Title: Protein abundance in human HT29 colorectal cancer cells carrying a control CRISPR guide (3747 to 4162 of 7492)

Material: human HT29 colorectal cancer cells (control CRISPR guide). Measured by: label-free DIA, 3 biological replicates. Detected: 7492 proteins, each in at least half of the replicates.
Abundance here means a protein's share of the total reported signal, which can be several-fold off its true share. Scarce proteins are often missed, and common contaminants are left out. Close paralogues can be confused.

3747. TRIO: 18 ppm
3748. GNPAT: 18 ppm
3749. WBP2: 18 ppm
3750. MEAF6: 18 ppm
3751. METTL16: 18 ppm
3752. USP22: 18 ppm
3753. LGMN: 18 ppm
3754. SPAG5: 18 ppm
3755. SNX17: 18 ppm
3756. ARID1A: 18 ppm
3757. NFIC: 18 ppm
3758. GGPS1: 18 ppm
3759. COMMD8: 18 ppm
3760. TIAM1: 18 ppm
3761. FNTA: 18 ppm
3762. CMC2: 18 ppm
3763. BAZ2A: 18 ppm
3764. RAMAC: 18 ppm
3765. INTS14: 18 ppm
3766. SLC33A1: 18 ppm
3767. PPP2R5E: 18 ppm
3768. SKP2: 18 ppm
3769. NAPRT: 18 ppm
3770. FANCA: 18 ppm
3771. SLK: 18 ppm
3772. NAB2: 18 ppm
3773. GRHL2: 18 ppm
3774. SEC16A: 18 ppm
3775. ARPP19: 18 ppm
3776. RAD51C: 18 ppm
3777. MID1: 18 ppm
3778. JAGN1: 18 ppm
3779. RSBN1L: 18 ppm
3780. CTH: 18 ppm
3781. THEM6: 17 ppm
3782. CSPG4: 17 ppm
3783. EXOSC3: 17 ppm
3784. JUND: 17 ppm
3785. DIRAS1: 17 ppm
3786. RBIS: 17 ppm
3787. IRF2BP2: 17 ppm
3788. EIF2D: 17 ppm
3789. RHOT2: 17 ppm
3790. GSK3A: 17 ppm
3791. MPG: 17 ppm
3792. LAMTOR3: 17 ppm
3793. TIPIN: 17 ppm
3794. AKAP8: 17 ppm
3795. KAT7: 17 ppm
3796. TRAPPC11: 17 ppm
3797. CKAP2: 17 ppm
3798. POLR1F: 17 ppm
3799. GINS2: 17 ppm
3800. CCNK: 17 ppm
3801. CHTF8: 17 ppm
3802. GALNT2: 17 ppm
3803. KEAP1: 17 ppm
3804. SPG7: 17 ppm
3805. PIMREG: 17 ppm
3806. THNSL1: 17 ppm
3807. ASRGL1: 17 ppm
3808. UNC93B1: 17 ppm
3809. ZNF687: 17 ppm
3810. COX7C: 17 ppm
3811. PRCP: 17 ppm
3812. SRCAP: 17 ppm
3813. DDAH2: 17 ppm
3814. DUS2: 17 ppm
3815. CYB5R2: 17 ppm
3816. GOLGA4: 17 ppm
3817. FAM210A: 17 ppm
3818. TMBIM6: 17 ppm
3819. OS9: 17 ppm
3820. TONSL: 17 ppm
3821. TXNDC9: 17 ppm
3822. WIPI2: 17 ppm
3823. CNOT7: 17 ppm
3824. CYBC1: 17 ppm
3825. IFIT5: 17 ppm
3826. WWP2: 17 ppm
3827. ABCB10: 17 ppm
3828. MTX3: 17 ppm
3829. MRPS14: 17 ppm
3830. RABGGTA: 17 ppm
3831. STXBP1: 17 ppm
3832. PPP1R18: 17 ppm
3833. PIK3C3: 17 ppm
3834. SIGMAR1: 17 ppm
3835. PPRC1: 17 ppm
3836. NAF1: 17 ppm
3837. SSNA1: 17 ppm
3838. PISD: 17 ppm
3839. MRPS12: 17 ppm
3840. RRM2B: 17 ppm
3841. ABR: 17 ppm
3842. CDKAL1: 17 ppm
3843. NBAS: 17 ppm
3844. OSBPL3: 17 ppm
3845. NPC1: 17 ppm
3846. MYO19: 17 ppm
3847. HERC4: 17 ppm
3848. MED1: 17 ppm
3849. NTHL1: 17 ppm
3850. NUDT2: 17 ppm
3851. RBM27: 17 ppm
3852. ARHGEF7: 17 ppm
3853. NBN: 17 ppm
3854. TTK: 17 ppm
3855. COMMD4: 17 ppm
3856. IQGAP3: 17 ppm
3857. DNAJB12: 17 ppm
3858. HEATR3: 17 ppm
3859. TP53BP2: 17 ppm
3860. APOBEC3B: 17 ppm
3861. PPM1B: 17 ppm
3862. SEL1L: 17 ppm
3863. F3: 17 ppm
3864. PALM2AKAP2: 17 ppm
3865. TMX3: 17 ppm
3866. CBLB: 17 ppm
3867. PIBF1: 17 ppm
3868. ASMTL: 17 ppm
3869. TP53RK: 17 ppm
3870. DDX25: 17 ppm
3871. ARK2N: 17 ppm
3872. EHMT2: 17 ppm
3873. ACTR5: 17 ppm
3874. RELL1: 17 ppm
3875. CBL: 17 ppm
3876. TBP: 17 ppm
3877. POLA2: 17 ppm
3878. EYA3: 17 ppm
3879. CETN2: 17 ppm
3880. CHMP3: 17 ppm
3881. CNNM3: 17 ppm
3882. KIAA2013: 17 ppm
3883. PARP2: 17 ppm
3884. PSTPIP2: 16 ppm
3885. RWDD4: 16 ppm
3886. EVPL: 16 ppm
3887. SLC39A10: 16 ppm
3888. NGDN: 16 ppm
3889. GNG5: 16 ppm
3890. COG4: 16 ppm
3891. ICMT: 16 ppm
3892. CC2D1A: 16 ppm
3893. PUM2: 16 ppm
3894. EPDR1: 16 ppm
3895. MMAB: 16 ppm
3896. MSMO1: 16 ppm
3897. POLE3: 16 ppm
3898. EMC2: 16 ppm
3899. RBMXL1: 16 ppm
3900. LRSAM1: 16 ppm
3901. WAPL: 16 ppm
3902. NR2F6: 16 ppm
3903. SLC44A1: 16 ppm
3904. HLA-E: 16 ppm
3905. NKIRAS2: 16 ppm, seen in 2 of 3
3906. GLB1: 16 ppm
3907. AAK1: 16 ppm
3908. TCAF1: 16 ppm
3909. GLIPR2: 16 ppm
3910. ACBD5: 16 ppm
3911. GOLGA3: 16 ppm
3912. UBR7: 16 ppm
3913. ASCC2: 16 ppm
3914. TUBGCP2: 16 ppm
3915. NUSAP1: 16 ppm
3916. GAN: 16 ppm
3917. PSME3IP1: 16 ppm
3918. PAPSS2: 16 ppm
3919. CIB1: 16 ppm
3920. ANKRD40: 16 ppm
3921. P3H3: 16 ppm
3922. VPS33A: 16 ppm
3923. CBLL1: 16 ppm
3924. CBX8: 16 ppm
3925. SHCBP1: 16 ppm
3926. TATDN3: 16 ppm
3927. TCHH: 16 ppm, seen in 2 of 3
3928. ISY1: 16 ppm
3929. UACA: 16 ppm
3930. CLDN4: 16 ppm
3931. CASK: 16 ppm
3932. STX3: 16 ppm
3933. CLIP2: 16 ppm
3934. OAS3: 16 ppm
3935. NTPCR: 16 ppm
3936. TRMT1L: 16 ppm
3937. SIRT5: 16 ppm
3938. HERC2: 16 ppm
3939. GM2A: 16 ppm
3940. AIF1L: 16 ppm
3941. ATXN2: 16 ppm
3942. PRMT3: 16 ppm
3943. ARHGEF10: 16 ppm
3944. CHMP4A: 16 ppm
3945. ACAP2: 16 ppm
3946. SPRYD7: 16 ppm
3947. PGM2L1: 16 ppm
3948. LSM11: 16 ppm
3949. LHPP: 16 ppm
3950. ZFYVE19: 16 ppm
3951. TSTD1: 16 ppm
3952. CTDP1: 16 ppm
3953. TPD52L1: 16 ppm
3954. DHODH: 16 ppm
3955. ERGIC3: 16 ppm
3956. TOR4A: 16 ppm
3957. DGAT1: 16 ppm
3958. CLN6: 16 ppm
3959. ADAM17: 16 ppm
3960. BRD1: 16 ppm
3961. CUL5: 16 ppm
3962. RPP40: 16 ppm
3963. WDR44: 16 ppm
3964. NUDT16L1: 16 ppm
3965. DICER1: 16 ppm
3966. RIOK2: 16 ppm
3967. NKIRAS1: 16 ppm
3968. HSPA12A: 16 ppm
3969. FTSJ1: 16 ppm
3970. ENDOG: 16 ppm
3971. SNRNP27: 16 ppm
3972. NHERF2: 16 ppm
3973. MCCC2: 16 ppm
3974. TNIK: 16 ppm
3975. NQO2: 16 ppm
3976. ERI3: 16 ppm
3977. RNASET2: 16 ppm
3978. SOX9: 16 ppm
3979. RAD9A: 16 ppm
3980. SRGAP1: 16 ppm
3981. DGCR8: 16 ppm
3982. MIER1: 16 ppm
3983. KIRREL1: 16 ppm
3984. AUH: 16 ppm
3985. PHC2: 16 ppm
3986. WRAP53: 16 ppm
3987. PAXX: 16 ppm
3988. RIOK3: 16 ppm
3989. CYP2S1: 15 ppm
3990. HIGD1A: 15 ppm
3991. POC1A: 15 ppm
3992. LIMK1: 15 ppm
3993. ZNF385A: 15 ppm
3994. CD276: 15 ppm
3995. QRSL1: 15 ppm
3996. NPC2: 15 ppm
3997. INTS5: 15 ppm
3998. PRKCI: 15 ppm
3999. IREB2: 15 ppm
4000. EIF4G3: 15 ppm
4001. RHOT1: 15 ppm
4002. ANAPC5: 15 ppm
4003. ATRN: 15 ppm
4004. KIF15: 15 ppm
4005. EXTL2: 15 ppm
4006. RAB3B: 15 ppm
4007. COMMD6: 15 ppm
4008. CENPM: 15 ppm
4009. TSC22D4: 15 ppm
4010. GSTT2B: 15 ppm
4011. JUNB: 15 ppm
4012. EEA1: 15 ppm
4013. STRBP: 15 ppm
4014. BSPRY: 15 ppm
4015. RNF114: 15 ppm
4016. HID1: 15 ppm
4017. CHMP1B: 15 ppm
4018. VRK2: 15 ppm
4019. C1orf52: 15 ppm
4020. TENT4B: 15 ppm
4021. MAP3K4: 15 ppm
4022. BUD13: 15 ppm
4023. GALM: 15 ppm
4024. MARCHF5: 15 ppm
4025. CEP85: 15 ppm
4026. GCC2: 15 ppm
4027. RFT1: 15 ppm
4028. DHX8: 15 ppm
4029. CYB5R1: 15 ppm
4030. AARS2: 15 ppm
4031. SIPA1L1: 15 ppm
4032. EXOC3: 15 ppm
4033. BRK1: 15 ppm
4034. ULK3: 15 ppm
4035. RPS6KA5: 15 ppm
4036. NFYB: 15 ppm
4037. INTS7: 15 ppm
4038. MNAT1: 15 ppm
4039. WDR6: 15 ppm
4040. CHPF: 15 ppm
4041. NAA35: 15 ppm
4042. B4GALT1: 15 ppm
4043. SLC30A7: 15 ppm
4044. SLC25A33: 15 ppm
4045. PTPN12: 15 ppm
4046. ARRDC1: 15 ppm
4047. FRYL: 15 ppm
4048. ACTR6: 15 ppm
4049. PAXBP1: 15 ppm
4050. CRYBG1: 15 ppm
4051. ABI2: 15 ppm
4052. POMK: 15 ppm
4053. LRRC57: 15 ppm
4054. MED14: 15 ppm
4055. RMND5A: 15 ppm
4056. UBE2R2: 15 ppm
4057. HMGN1: 15 ppm
4058. RRN3: 15 ppm
4059. YJU2: 15 ppm
4060. FBXO21: 15 ppm
4061. NR2C2: 15 ppm
4062. AFF4: 15 ppm
4063. OSTC: 15 ppm
4064. TRAPPC4: 15 ppm
4065. FDX1: 15 ppm
4066. RING1: 15 ppm
4067. MRPL51: 15 ppm
4068. APTX: 15 ppm
4069. NMI: 15 ppm
4070. MTFP1: 15 ppm
4071. MRPL30: 15 ppm
4072. RBMS2: 15 ppm
4073. LAMTOR2: 15 ppm
4074. LAMTOR5: 15 ppm
4075. IFT122: 15 ppm
4076. TMEM201: 15 ppm
4077. INO80C: 15 ppm
4078. FECH: 15 ppm
4079. BAG5: 15 ppm
4080. EPB41L1: 15 ppm
4081. BRI3BP: 15 ppm
4082. ISCU: 15 ppm
4083. DNAJC17: 15 ppm
4084. RNASEH2C: 15 ppm
4085. DDHD1: 15 ppm
4086. GTF2H1: 15 ppm
4087. PIGK: 15 ppm
4088. TBCC: 15 ppm
4089. SCAF4: 15 ppm
4090. XRN1: 15 ppm
4091. YAP1: 15 ppm
4092. SAP30: 15 ppm
4093. ELMOD2: 15 ppm
4094. ACP2: 14 ppm
4095. ATPAF1: 14 ppm
4096. SCARB2: 14 ppm
4097. DERPC: 14 ppm
4098. ISOC2: 14 ppm
4099. ALG9: 14 ppm
4100. TMEM161A: 14 ppm
4101. FNBP1L: 14 ppm
4102. WDR20: 14 ppm
4103. GOLGA1: 14 ppm
4104. SRBD1: 14 ppm
4105. POLD3: 14 ppm
4106. GATD1: 14 ppm
4107. SERPINE2: 14 ppm
4108. REEP4: 14 ppm
4109. ATP6V1F: 14 ppm
4110. VAV2: 14 ppm
4111. ATP6AP1: 14 ppm
4112. AFG2B: 14 ppm
4113. TRIB1: 14 ppm
4114. MED16: 14 ppm
4115. DLGAP4: 14 ppm
4116. FYTTD1: 14 ppm
4117. CTCF: 14 ppm
4118. SIAE: 14 ppm
4119. PIP4P1: 14 ppm
4120. MT-ND2: 14 ppm
4121. KLHL26: 14 ppm
4122. CSPP1: 14 ppm
4123. H6PD: 14 ppm
4124. ISG20L2: 14 ppm
4125. METTL5: 14 ppm
4126. EHMT1: 14 ppm
4127. ELMO3: 14 ppm
4128. VAC14: 14 ppm
4129. STXBP3: 14 ppm
4130. HMGN5: 14 ppm
4131. NADK2: 14 ppm
4132. TMEM30A: 14 ppm
4133. FIRRM: 14 ppm
4134. MORC2: 14 ppm
4135. NDC80: 14 ppm
4136. TOE1: 14 ppm
4137. GTF3C2: 14 ppm
4138. MED18: 14 ppm
4139. TRIT1: 14 ppm
4140. DESI1: 14 ppm
4141. VTI1B: 14 ppm
4142. PTRHD1: 14 ppm
4143. CPVL: 14 ppm
4144. NCS1: 14 ppm
4145. REXO4: 14 ppm
4146. NDRG1: 14 ppm
4147. FANCD2: 14 ppm
4148. NXT1: 14 ppm
4149. ISCA2: 14 ppm
4150. BNIP1: 14 ppm
4151. ARL6IP4: 14 ppm
4152. L3MBTL2: 14 ppm
4153. EHBP1L1: 14 ppm
4154. TRIM32: 14 ppm
4155. ANKLE2: 14 ppm
4156. FAM120B: 14 ppm
4157. METTL15: 14 ppm
4158. MLLT1: 14 ppm
4159. SRFBP1: 14 ppm
4160. L3MBTL3: 14 ppm
4161. MAPRE2: 14 ppm
4162. PANK4: 14 ppm